## 1-Methyltryptophan

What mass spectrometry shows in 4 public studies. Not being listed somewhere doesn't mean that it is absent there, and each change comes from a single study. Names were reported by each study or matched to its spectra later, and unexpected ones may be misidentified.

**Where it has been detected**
- blood plasma (Homo sapiens) [2 studies]
- prostate (Homo sapiens) [1 study]
- blood plasma (Rattus norvegicus) [1 study]